# Protein changes in a Komagataeibacter-dominated vinegar community between end of loading and end of ethanol exhaustion

In semi-continuous submerged acetification, each cycle starts by refilling the bioreactor with fresh alcoholic medium, here diluted fine wine, and the bacteria then oxidize the ethanol to acetic acid until little remains, when half the broth is unloaded. Cells were sampled from separate cycles at the end of loading and just before unloading. By the second point, acetic acid has built up and ethanol has run low. The community is dominated by Komagataeibacter europaeus.

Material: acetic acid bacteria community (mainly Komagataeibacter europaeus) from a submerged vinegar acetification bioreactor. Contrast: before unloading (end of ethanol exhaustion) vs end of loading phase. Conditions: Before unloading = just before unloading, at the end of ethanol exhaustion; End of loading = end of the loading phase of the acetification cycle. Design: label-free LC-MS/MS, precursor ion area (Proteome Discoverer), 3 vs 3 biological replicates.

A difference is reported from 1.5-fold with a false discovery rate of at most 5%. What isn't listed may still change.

Of 819 proteins compared, 90 were higher and 21 lower in “Before unloading” than in “End of loading”.

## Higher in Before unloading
Gene name	Protein name	Matched species	Fold
KOEU_15430	ABC_trans_aux domain-containing protein	Komagataeibacter europaeus	33x
tuf	Elongation factor Tu	Acetobacter ascendens	20x
oprM1	Outer membrane protein OprM	Komagataeibacter europaeus	19x
Geu3261_0370_011	Nitrogen fixing thioredoxin-like protein NifU	Komagataeibacter europaeus	19x
GLUCOINTEAF2_0200549	Cold shock protein	Komagataeibacter intermedius	18x
H845_2834	Endoribonuclease L-PSP	Komagataeibacter xylinus	16x
rpmB	50S ribosomal protein L28	Komagataeibacter europaeus	12x
Geu3261_0035_048	Outer membrane protein OmpW	Komagataeibacter europaeus	11x
KOEU_11690	Glyoxalase/bleomycin resistance protein/dioxygenase superfamily protein	Komagataeibacter europaeus	11x
GLUCOINTEAF2_0200044	Transcriptional regulator HU subunit alpha	Komagataeibacter intermedius	11x
Geu3261_0014_025	Outer membrane protein OmpA	Komagataeibacter europaeus	10x
KOEU_31370	Outer membrane protein	Komagataeibacter europaeus	10x
Geu3261_0156_045	OmpA-like domain-containing protein	Komagataeibacter europaeus	9.7x
mtnD	Acireductone dioxygenase	Komagataeibacter europaeus	9.4x
pal	Peptidoglycan-associated protein	Komagataeibacter nataicola	8.9x
KOEU_34540	Lipoprotein	Komagataeibacter europaeus	8.2x
groS	10 kDa chaperonin	Komagataeibacter europaeus	8.1x
mltA	Membrane-bound lytic murein transglycosylase A	Komagataeibacter europaeus	8.1x
cirA3	Colicin I receptor	Komagataeibacter europaeus	7.9x
rpmG	50S ribosomal protein L33	Acidomonas methanolica	7.9x
MSKU9_1737	Uncharacterized protein	Komagataeibacter diospyri	7.7x
ggt2	Gamma-glutamyltranspeptidase	Komagataeibacter europaeus	7.5x
ppiB	Peptidyl-prolyl cis-trans isomerase	Komagataeibacter europaeus	7.4x
KOEU_02410	YciI-like protein	Komagataeibacter europaeus	7.4x
Geu3261_0035_098	Periplasmic serine endoprotease DegP-like	Komagataeibacter europaeus	6.9x
purS	Phosphoribosylformylglycinamidine synthase subunit PurS	Komagataeibacter europaeus	6.9x
Geu3261_0421_004	Multidrug resistance efflux pump acriflavin resistance protein	Komagataeibacter europaeus	6.9x
Geu3261_0407_003	YfdX protein	Komagataeibacter europaeus	6.6x
KOEU_19230	Lipoprotein	Komagataeibacter europaeus	6.5x
ilvH	Acetohydroxyacid synthase isozyme III small regulatory subunit	Komagataeibacter europaeus	6.5x
KOEU_14020	DUF1134 domain-containing protein	Komagataeibacter europaeus	5.9x
pncC	Nicotinamide-nucleotide amidohydrolase PncC	Komagataeibacter europaeus	5.6x
prfA	Peptide chain release factor 1	Komagataeibacter europaeus	5.6x
Geu3261_0018_014	Ysc84 domain-containing protein	Komagataeibacter europaeus	5.5x
APA01_11840	Transcriptional regulator cold shock protein	Acetobacter pasteurianus	5.5x
Geu3261_0015_032	TonB-dependent receptor	Komagataeibacter europaeus	5.4x
H845_2971		Komagataeibacter xylinus	5.3x
KOEU_15950	Polymer-forming cytoskeletal	Komagataeibacter europaeus	5.3x
cmk	Cytidylate kinase	Komagataeibacter europaeus	5.3x
hpf	Ribosome hibernation promoting factor	Komagataeibacter xylinus	5.3x
atpC	ATP synthase epsilon chain	Komagataeibacter xylinus	5.2x
ndk	Nucleoside diphosphate kinase	Komagataeibacter intermedius	5.1x
bamA	Outer membrane protein assembly factor BamA	Komagataeibacter diospyri	5.1x
yqjI2	Transcriptional regulator YqjI	Komagataeibacter europaeus	5x
Geu3261_0029_033	Thioredoxin reductase	Komagataeibacter europaeus	5x
Geu3261_0169_018	Heat shock protein DnaJ	Komagataeibacter europaeus	4.9x
degP13	Periplasmic serine endoprotease DegP-like	Komagataeibacter europaeus	4.9x
cusC2	Cation efflux system protein CusC	Komagataeibacter europaeus	4.8x
secB	Protein-export protein SecB	Gluconacetobacter sp. SXCC-1	4.7x
GLUCOINTEAF2_0201457	Cytokinin riboside 5'-monophosphate phosphoribohydrolase	Komagataeibacter intermedius	4.7x
Geu3261_0021_032	Iron-dependent peroxidase	Komagataeibacter europaeus	4.3x
AD940_03025	Isochorismatase	Gluconobacter thailandicus	4x
Geu3261_0015_021	ABC transporter/major facilitator superfamily multidrug resistance transporter HlyD/EmrA/FusE	Komagataeibacter europaeus	3.9x
noc	Nucleoid occlusion protein	Komagataeibacter europaeus	3.9x
rplA	50S ribosomal protein L1	Komagataeibacter europaeus	3.8x
rplV	50S ribosomal protein L22	Komagataeibacter europaeus	3.8x
Geu3261_0092_011	Transcriptional regulator CarD	Komagataeibacter europaeus	3.8x
cspE	Cold shock-like protein CspE	Komagataeibacter europaeus	3.7x
moaC	Cyclic pyranopterin monophosphate synthase	Komagataeibacter europaeus	3.5x
nusG	Transcription termination/antitermination protein NusG	Acetobacter pomorum	3.4x
rpsF	30S ribosomal protein S6	Komagataeibacter europaeus	3.4x
efp	Elongation factor P	Komagataeibacter europaeus	3.3x
nusG	Transcription termination/antitermination protein NusG	Komagataeibacter europaeus	3.3x
Geu3261_0031_016	Heat shock protein Hsp20/HspA	Komagataeibacter europaeus	3.1x
bcsB	Cyclic di-GMP-binding protein	Komagataeibacter europaeus	3x
pqqB	Coenzyme PQQ synthesis protein B	Komagataeibacter europaeus	2.9x
ppa	Inorganic pyrophosphatase	Komagataeibacter diospyri	2.8x
tolB	Tol-Pal system protein TolB	Komagataeibacter europaeus	2.6x
rplW	50S ribosomal protein L23	Komagataeibacter intermedius	2.6x
rplS	50S ribosomal protein L19	Komagataeibacter intermedius	2.2x
rplF	50S ribosomal protein L6	Komagataeibacter europaeus	2.1x

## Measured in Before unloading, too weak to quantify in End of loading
Gene	Protein name	Organism	Replicates detected
rpmA	50S ribosomal protein L27	Oleomonas cavernae	3/3
cobP	Bifunctional adenosylcobalamin biosynthesis protein	Komagataeibacter europaeus	3/3
rplS	50S ribosomal protein L19	Acetobacter pomorum	3/3
dcd	dCTP deaminase	Gluconacetobacter entanii	3/3
Geu3261_0052_104	Stress response and cell division protein BolA	Komagataeibacter europaeus	3/3
KOEU_15810	Toluene tolerance, Ttg2	Komagataeibacter europaeus	3/3
E3D00_00295	Cold-shock protein	Swingsia samuiensis	3/3
B7Z77_09110	HslU--HslV peptidase ATPase subunit	Acidocella sp. 20-58-15	3/3
CFR76_11060	Uncharacterized protein	Komagataeibacter swingsii	3/3
vapC	Ribonuclease VapC	Komagataeibacter melaceti	3/3
csbX2	Alpha-ketoglutarate permease	Komagataeibacter europaeus	3/3
cdd	Cytidine deaminase	Komagataeibacter europaeus	3/3
KOEU_22070	Virulence protein	Komagataeibacter europaeus	3/3
KOEU_01780	Heme-binding protein	Komagataeibacter europaeus	3/3
Geu3261_0133_010	Lipoprotein	Komagataeibacter europaeus	3/3
Gelrp	AsnC/Lrp family transcriptional regulator	Komagataeibacter europaeus	3/3
Geu3261_0127_034	Lipoprotein	Komagataeibacter europaeus	3/3
KOEU_26330	Uncharacterized protein	Komagataeibacter europaeus	3/3
Geu3261_0037_009	DUF4412 domain-containing protein	Komagataeibacter europaeus	3/3

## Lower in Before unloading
Gene	Description	Organism	Fold
rpoD	RNA polymerase sigma factor RpoD	Komagataeibacter europaeus	7.4x
nasD	Nitrite reductase	Komagataeibacter europaeus	6.4x
AD940_07700	Hydroxyacylglutathione hydrolase	Gluconobacter thailandicus	5.3x
aroB	Multifunctional fusion protein	Komagataeibacter europaeus	4.7x
mfd	Transcription-repair-coupling factor	Komagataeibacter europaeus	4.4x
Geu3261_0200_013	2-oxoglutarate dehydrogenase E1 component	Komagataeibacter europaeus	3.7x
metH	Methionine synthase	Komagataeibacter europaeus	3.3x
carB	Carbamoyl-phosphate synthase large chain	Komagataeibacter europaeus	3.3x
gcvP	Glycine dehydrogenase (decarboxylating)	Komagataeibacter europaeus	3.2x
Geu3261_0134_003	5-aminolevulinate synthase	Komagataeibacter europaeus	3.2x
fusA	Elongation factor G	Komagataeibacter europaeus	2.9x
dapD	2,3,4,5-tetrahydropyridine-2,6-dicarboxylate N-succinyltransferase	Komagataeibacter europaeus	2.8x
Geu3261_0291_004	Citrate synthase	Komagataeibacter europaeus	2.8x
guaB	Inosine-5'-monophosphate dehydrogenase	Komagataeibacter europaeus	2.7x
tal	Transaldolase	Komagataeibacter europaeus	2.7x
gatA	Glutamyl-tRNA(Gln) amidotransferase subunit A	Komagataeibacter europaeus	2.6x
uvrA	UvrABC system protein A	Komagataeibacter europaeus	2.6x
Geu3261_0026_015	Metal dependent hydrolase	Komagataeibacter europaeus	2.6x
gyrB1	DNA gyrase subunit B	Komagataeibacter europaeus	2.5x
dosP1	Oxygen sensor protein DosP	Komagataeibacter europaeus	2.5x
gmr1	Cyclic di-GMP phosphodiesterase Gmr	Komagataeibacter europaeus	2.4x

Cells at the end of ethanol exhaustion had more outer membrane and envelope proteins, including OmpA, OmpW, Pal, lipoproteins and the OprM and AcrB-type multidrug efflux components. These fit the membrane-based export of acetic acid that is thought to operate late in acetification. Biosynthetic and central metabolic enzymes were lower at that point, including carbamoyl-phosphate synthase, methionine synthase, citrate synthase, 2-oxoglutarate dehydrogenase and transaldolase, while many small ribosomal proteins were higher. Because this is a mixed community, some entries are species-specific variants of conserved proteins such as elongation factor Tu, and their shifts may partly reflect changes in species balance. The replicates are different acetification cycles of a single bioreactor run, not independent cultures.